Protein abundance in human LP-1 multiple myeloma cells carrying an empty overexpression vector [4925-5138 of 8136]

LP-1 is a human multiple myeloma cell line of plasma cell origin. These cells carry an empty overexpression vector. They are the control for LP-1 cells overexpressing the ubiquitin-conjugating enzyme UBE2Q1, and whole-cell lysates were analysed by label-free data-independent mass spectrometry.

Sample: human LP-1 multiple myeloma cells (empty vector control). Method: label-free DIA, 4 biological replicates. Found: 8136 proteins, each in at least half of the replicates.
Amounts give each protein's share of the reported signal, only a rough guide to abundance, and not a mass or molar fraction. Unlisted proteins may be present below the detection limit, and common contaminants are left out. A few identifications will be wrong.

| symbol | protein | share (ppm) | detected in |
| --- | --- | --- | --- |
| HDAC6 | Protein deacetylase HDAC6 | 14 | 4/4 |
| TKTL1 | Transketolase-like protein 1 | 14 | 4/4 |
| GOLM2 | Protein GOLM2 | 14 | 4/4 |
| GHDC | GH3 domain-containing protein | 14 | 4/4 |
| RELCH | RAB11-binding protein RELCH | 14 | 4/4 |
| L3MBTL2 | Lethal(3)malignant brain tumor-like protein 2 | 14 | 4/4 |
| KDM4A | Lysine-specific demethylase 4A | 14 | 4/4 |
| RASA3 | Ras GTPase-activating protein 3 | 14 | 4/4 |
| ZCRB1 | Zinc finger CCHC-type and RNA-binding motif-containing protein 1 | 14 | 4/4 |
| CRCP | DNA-directed RNA polymerase III subunit RPC9 | 14 | 4/4 |
| CEP57 | Centrosomal protein of 57 kDa | 14 | 4/4 |
| WASHC2A | WASH complex subunit 2A | 14 | 4/4 |
| SERPINB8 | Serpin B8 | 14 | 4/4 |
| PARG | Poly(ADP-ribose) glycohydrolase | 14 | 4/4 |
| ATP5MK | ATP synthase F(0) complex subunit k, mitochondrial | 14 | 4/4 |
| ABR | Active breakpoint cluster region-related protein | 14 | 4/4 |
| WDR11 | WD repeat-containing protein 11 | 14 | 4/4 |
| TBK1 | Serine/threonine-protein kinase TBK1 | 14 | 4/4 |
| PLS1 | Plastin-1 | 14 | 4/4 |
| MTMR3 | Phosphatidylinositol-3,5-bisphosphate 3-phosphatase MTMR3 | 14 | 4/4 |
| DDX31 | ATP-dependent DNA helicase DDX31 | 14 | 4/4 |
| ATP11C | Phospholipid-transporting ATPase IG | 14 | 4/4 |
| TAF12 | Transcription initiation factor TFIID subunit 12 | 14 | 4/4 |
| FITM2 | Acyl-coenzyme A diphosphatase FITM2 | 14 | 4/4 |
| TRAF1 | TNF receptor-associated factor 1 | 14 | 4/4 |
| RAB2B | Ras-related protein Rab-2B | 14 | 4/4 |
| HEBP1 | Heme-binding protein 1 | 14 | 4/4 |
| ATG12 | Ubiquitin-like protein ATG12 | 14 | 4/4 |
| NFATC3 | Nuclear factor of activated T-cells, cytoplasmic 3 | 14 | 4/4 |
| ALMS1 | Centrosome-associated protein ALMS1 | 14 | 4/4 |
| HAUS5 | HAUS augmin-like complex subunit 5 | 14 | 4/4 |
| HSCB | Iron-sulfur cluster co-chaperone protein HscB | 14 | 4/4 |
| NDUFA3 | NADH dehydrogenase [ubiquinone] 1 alpha subcomplex subunit 3 | 14 | 4/4 |
| CAMKK2 | Calcium/calmodulin-dependent protein kinase kinase 2 | 14 | 4/4 |
| ZNF428 | Zinc finger protein 428 | 14 | 4/4 |
| BMF | Bcl-2-modifying factor | 14 | 4/4 |
| ASCC1 | Activating signal cointegrator 1 complex subunit 1 | 14 | 4/4 |
| AP5Z1 | AP-5 complex subunit zeta-1 | 14 | 4/4 |
| RAB30 | Ras-related protein Rab-30 | 14 | 4/4 |
| CHP1 | Calcineurin B homologous protein 1 | 14 | 4/4 |
| TRAPPC2/TRAPPC2B | Trafficking protein particle complex subunit 2 | 14 | 4/4 |
| MTMR2 | Phosphatidylinositol-3,5-bisphosphate 3-phosphatase MTMR2 | 14 | 4/4 |
| ANAPC4 | Anaphase-promoting complex subunit 4 | 14 | 4/4 |
| BRPF3 | Bromodomain and PHD finger-containing protein 3 | 14 | 4/4 |
| SREK1IP1 | Protein SREK1IP1 | 14 | 4/4 |
| TENT4A | Terminal nucleotidyltransferase 4A | 14 | 4/4 |
| HIGD1A | HIG1 domain family member 1A, mitochondrial | 14 | 4/4 |
| POLE2 | DNA polymerase epsilon subunit 2 | 14 | 4/4 |
| NAA16 | N-alpha-acetyltransferase 16, NatA auxiliary subunit | 14 | 4/4 |
| YPEL5 | Protein yippee-like 5 | 14 | 4/4 |
| ZDHHC5 | Palmitoyltransferase ZDHHC5 | 14 | 4/4 |
| NAA40 | N-alpha-acetyltransferase 40 | 14 | 4/4 |
| PHF10 | PHD finger protein 10 | 14 | 4/4 |
| PAXIP1 | PAX-interacting protein 1 | 14 | 4/4 |
| GALNS | N-acetylgalactosamine-6-sulfatase | 14 | 4/4 |
| FRA10AC1 | Protein FRA10AC1 | 14 | 4/4 |
| PYGL | Glycogen phosphorylase, liver form | 14 | 4/4 |
| NAGLU | Alpha-N-acetylglucosaminidase | 14 | 4/4 |
| BCORL1 | BCL-6 corepressor-like protein 1 | 14 | 4/4 |
| ZNF532 | Zinc finger protein 532 | 14 | 4/4 |
| BECN1 | Beclin-1 | 14 | 4/4 |
| TIFA | TRAF-interacting protein with FHA domain-containing protein A | 14 | 4/4 |
| OGDHL | 2-oxoglutarate dehydrogenase-like, mitochondrial | 14 | 4/4 |
| NAA30 | N-alpha-acetyltransferase 30 | 14 | 4/4 |
| ELMOD2 | ELMO domain-containing protein 2 | 14 | 4/4 |
| RBM15B | Putative RNA-binding protein 15B | 14 | 4/4 |
| NTHL1 | Endonuclease III-like protein 1 | 14 | 4/4 |
| SMG5 | Nonsense-mediated mRNA decay factor SMG5 | 14 | 4/4 |
| APTX | Aprataxin | 14 | 4/4 |
| CDC123 | Translation initiation factor eIF2 assembly protein | 14 | 4/4 |
| HMMR | Hyaluronan mediated motility receptor | 14 | 4/4 |
| TEX264 | Testis-expressed protein 264 | 14 | 4/4 |
| NUDT16 | U8 snoRNA-decapping enzyme | 14 | 4/4 |
| COG2 | Conserved oligomeric Golgi complex subunit 2 | 14 | 4/4 |
| COX7A2L | Cytochrome c oxidase subunit 7A2-like, mitochondrial | 14 | 4/4 |
| USP34 | Ubiquitin carboxyl-terminal hydrolase 34 | 14 | 4/4 |
| TBC1D20 | TBC1 domain family member 20 | 14 | 4/4 |
| CETN3 | Centrin-3 | 14 | 4/4 |
| CENPU | Centromere protein U | 14 | 4/4 |
| MARF1 | Meiosis regulator and mRNA stability factor 1 | 14 | 4/4 |
| BNIP1 | Vesicle transport protein SEC20 | 14 | 4/4 |
| HJURP | Holliday junction recognition protein | 14 | 4/4 |
| NUGGC | Nuclear GTPase SLIP-GC | 14 | 4/4 |
| PI4K2B | Phosphatidylinositol 4-kinase type 2-beta | 14 | 4/4 |
| NFU1 | NFU1 iron-sulfur cluster scaffold homolog, mitochondrial | 14 | 4/4 |
| SPECC1L | Cytospin-A | 14 | 4/4 |
| PIK3R1 | Phosphatidylinositol 3-kinase regulatory subunit alpha | 14 | 4/4 |
| CDK8 | Cyclin-dependent kinase 8 | 14 | 4/4 |
| KBTBD2 | Kelch repeat and BTB domain-containing protein 2 | 14 | 4/4 |
| ERCC5 | DNA excision repair protein ERCC-5 | 14 | 4/4 |
| ZNF451 | E3 SUMO-protein ligase ZNF451 | 14 | 4/4 |
| UBE2H | Ubiquitin-conjugating enzyme E2 H | 14 | 4/4 |
| GUCY1A1 | Guanylate cyclase soluble subunit alpha-1 | 14 | 4/4 |
| FIBP | Acidic fibroblast growth factor intracellular-binding protein | 14 | 4/4 |
| SPECC1 | Cytospin-B | 14 | 4/4 |
| SENP1 | Sentrin-specific protease 1 | 14 | 4/4 |
| SFT2D3 | Vesicle transport protein SFT2C | 14 | 4/4 |
| ORC1 | Origin recognition complex subunit 1 | 14 | 4/4 |
| STIM1 | Stromal interaction molecule 1 | 14 | 4/4 |
| PFKFB3 | 6-phosphofructo-2-kinase/fructose-2,6-bisphosphatase 3 | 14 | 4/4 |
| SMYD3 | Histone-lysine N-methyltransferase SMYD3 | 14 | 4/4 |
| RPAP1 | RNA polymerase II-associated protein 1 | 14 | 4/4 |
| NAF1 | H/ACA ribonucleoprotein complex non-core subunit NAF1 | 14 | 4/4 |
| SMG9 | Nonsense-mediated mRNA decay factor SMG9 | 14 | 4/4 |
| ING4 | Inhibitor of growth protein 4 | 14 | 4/4 |
| BEND3 | BEN domain-containing protein 3 | 14 | 4/4 |
| CTIF | CBP80/20-dependent translation initiation factor | 14 | 4/4 |
| MAP3K20 | Mitogen-activated protein kinase kinase kinase 20 | 14 | 4/4 |
| GALT | Galactose-1-phosphate uridylyltransferase | 14 | 4/4 |
| RAD54L2 | Helicase ARIP4 | 14 | 4/4 |
| AMN1 | Protein AMN1 homolog | 14 | 4/4 |
| SYVN1 | E3 ubiquitin-protein ligase synoviolin | 14 | 4/4 |
| MTO1 | 5-taurinomethyluridine-[tRNA] synthase subunit MTO1, mitochondrial | 14 | 4/4 |
| GBP1 | Guanylate-binding protein 1 | 14 | 4/4 |
| PI4K2A | Phosphatidylinositol 4-kinase type 2-alpha | 14 | 4/4 |
| WDR24 | GATOR2 complex protein WDR24 | 14 | 4/4 |
| CD151 | CD151 antigen | 14 | 3/4 |
| SEC22A | Vesicle-trafficking protein SEC22a | 14 | 4/4 |
| ISCA2 | Iron-sulfur cluster assembly 2 homolog, mitochondrial | 14 | 4/4 |
| GATC | Glutamyl-tRNA(Gln) amidotransferase subunit C, mitochondrial | 14 | 4/4 |
| KIAA0319L | Dyslexia-associated protein KIAA0319-like protein | 14 | 4/4 |
| C17orf75 | Protein Njmu-R1 | 14 | 4/4 |
| MNAT1 | CDK-activating kinase assembly factor MAT1 | 14 | 4/4 |
| UHRF1 | E3 ubiquitin-protein ligase UHRF1 | 14 | 4/4 |
| FAM8A1 | Protein FAM8A1 | 14 | 4/4 |
| ERVK3-1 | Endogenous retrovirus group K3 member 1 | 14 | 4/4 |
| TBC1D1 | TBC1 domain family member 1 | 14 | 4/4 |
| CES2 | Cocaine esterase | 14 | 4/4 |
| DMAC2 | Distal membrane-arm assembly complex protein 2 | 14 | 4/4 |
| ING3 | Inhibitor of growth protein 3 | 14 | 4/4 |
| COLGALT2 | Procollagen galactosyltransferase 2 | 14 | 4/4 |
| SIL1 | Nucleotide exchange factor SIL1 | 14 | 4/4 |
| RNF167 | E3 ubiquitin-protein ligase RNF167 | 14 | 4/4 |
| ISG15 | Ubiquitin-like protein ISG15 | 14 | 4/4 |
| SLC7A6OS | Probable RNA polymerase II nuclear localization protein SLC7A6OS | 14 | 4/4 |
| CGREF1 | Cell growth regulator with EF hand domain protein 1 | 14 | 4/4 |
| TAOK3 | Serine/threonine-protein kinase TAO3 | 14 | 4/4 |
| DOK2 | Docking protein 2 | 13 | 4/4 |
| MAD2L2 | Mitotic spindle assembly checkpoint protein MAD2B | 13 | 4/4 |
| XIAP | E3 ubiquitin-protein ligase XIAP | 13 | 4/4 |
| ALG11 | GDP-Man:Man(3)GlcNAc(2)-PP-Dol alpha-1,2-mannosyltransferase | 13 | 4/4 |
| CCNB2 | G2/mitotic-specific cyclin-B2 | 13 | 4/4 |
| MAN1A2 | Mannosyl-oligosaccharide 1,2-alpha-mannosidase IB | 13 | 4/4 |
| ATG4B | Cysteine protease ATG4B | 13 | 4/4 |
| POMK | Protein O-mannose kinase | 13 | 4/4 |
| HS3ST3B1/HS3ST3A1 | Heparan sulfate glucosamine 3-O-sulfotransferase 3B1 | 13 | 4/4 |
| KCTD9 | BTB/POZ domain-containing protein KCTD9 | 13 | 4/4 |
| FNTB | Protein farnesyltransferase subunit beta | 13 | 4/4 |
| KAT6A | Histone acetyltransferase KAT6A | 13 | 4/4 |
| CASK | Peripheral plasma membrane protein CASK | 13 | 4/4 |
| PIAS2 | E3 SUMO-protein ligase PIAS2 | 13 | 4/4 |
| PHF12 | PHD finger protein 12 | 13 | 4/4 |
| DPH6 | Diphthine--ammonia ligase | 13 | 4/4 |
| SLC5A3 | Sodium/myo-inositol cotransporter | 13 | 4/4 |
| JMY | Junction-mediating and -regulatory protein | 13 | 4/4 |
| PHACTR4 | Phosphatase and actin regulator 4 | 13 | 4/4 |
| NUB1 | NEDD8 ultimate buster 1 | 13 | 4/4 |
| TNFSF9 | Tumor necrosis factor ligand superfamily member 9 | 13 | 4/4 |
| RAPGEF1 | Rap guanine nucleotide exchange factor 1 | 13 | 4/4 |
| ATP6AP2 | Renin receptor | 13 | 4/4 |
| SPDL1 | Protein Spindly | 13 | 4/4 |
| MKLN1 | Muskelin | 13 | 4/4 |
| HMX2 | Homeobox protein HMX2 | 13 | 3/4 |
| TRIP4 | Activating signal cointegrator 1 | 13 | 2/4 |
| PSMC3IP | Homologous-pairing protein 2 homolog | 13 | 4/4 |
| ZNF148 | Zinc finger protein 148 | 13 | 4/4 |
| AGO1 | Protein argonaute-1 | 13 | 4/4 |
| CAMSAP2 | Calmodulin-regulated spectrin-associated protein 2 | 13 | 4/4 |
| TOMM6 | Mitochondrial import receptor subunit TOM6 homolog | 13 | 4/4 |
| JAK3 | Tyrosine-protein kinase JAK3 | 13 | 4/4 |
| RAB5IF | GEL complex subunit OPTI | 13 | 4/4 |
| CCDC174 | Coiled-coil domain-containing protein 174 | 13 | 4/4 |
| IRF9 | Interferon regulatory factor 9 | 13 | 4/4 |
| SCRN3 | Secernin-3 | 13 | 4/4 |
| XIRP2 | Xin actin-binding repeat-containing protein 2 | 13 | 4/4 |
| CENPO | Centromere protein O | 13 | 4/4 |
| TOM1L2 | TOM1-like protein 2 | 13 | 4/4 |
| MAP3K2 | Mitogen-activated protein kinase kinase kinase 2 | 13 | 4/4 |
| TMEM201 | Transmembrane protein 201 | 13 | 4/4 |
| AKT1S1 | Proline-rich AKT1 substrate 1 | 13 | 4/4 |
| MCTP2 | Multiple C2 and transmembrane domain-containing protein 2 | 13 | 4/4 |
| DIS3L2 | DIS3-like exonuclease 2 | 13 | 4/4 |
| TNFRSF17 | Tumor necrosis factor receptor superfamily member 17 | 13 | 4/4 |
| NGRN | Neugrin | 13 | 3/4 |
| ERLIN1 | Erlin-1 | 13 | 4/4 |
| USP32 | Ubiquitin carboxyl-terminal hydrolase 32 | 13 | 4/4 |
| BCL2L1 | Bcl-2-like protein 1 | 13 | 4/4 |
| ATP11B | Phospholipid-transporting ATPase IF | 13 | 4/4 |
| CENPV | Centromere protein V | 13 | 4/4 |
| WDR91 | WD repeat-containing protein 91 | 13 | 4/4 |
| DDX28 | Probable ATP-dependent RNA helicase DDX28 | 13 | 4/4 |
| DBF4 | Protein DBF4 homolog A | 13 | 4/4 |
| PSD4 | PH and SEC7 domain-containing protein 4 | 13 | 4/4 |
| MASTL | Serine/threonine-protein kinase greatwall | 13 | 4/4 |
| RB1CC1 | RB1-inducible coiled-coil protein 1 | 13 | 4/4 |
| CTPS2 | CTP synthase 2 | 13 | 4/4 |
| C15orf39 | Uncharacterized protein C15orf39 | 13 | 4/4 |
| SHKBP1 | SH3KBP1-binding protein 1 | 13 | 4/4 |
| CDS2 | Phosphatidate cytidylyltransferase 2 | 13 | 4/4 |
| OCRL | Inositol polyphosphate 5-phosphatase OCRL | 13 | 4/4 |
| MOB2 | MOB kinase activator 2 | 13 | 4/4 |
| SDE2 | Splicing regulator SDE2 | 13 | 4/4 |
| DHRS3 | Short-chain dehydrogenase/reductase 3 | 13 | 4/4 |
| ARB2A | Cotranscriptional regulator ARB2A | 13 | 4/4 |
| WLS | Protein wntless homolog | 13 | 4/4 |
| MCRIP2 | MAPK regulated corepressor interacting protein 2 | 13 | 4/4 |
| ZWILCH | Protein zwilch homolog | 13 | 4/4 |
| MED13 | Mediator of RNA polymerase II transcription subunit 13 | 13 | 4/4 |
| PEX16 | Peroxisomal membrane protein PEX16 | 13 | 4/4 |
| CAPN7 | Calpain-7 | 13 | 4/4 |
| TARS3 | Threonine--tRNA ligase 2, cytoplasmic | 13 | 4/4 |
| STAT5A | Signal transducer and activator of transcription 5A | 13 | 4/4 |
| RAD17 | Cell cycle checkpoint protein RAD17 | 13 | 4/4 |
| RAD1 | Cell cycle checkpoint protein RAD1 | 13 | 4/4 |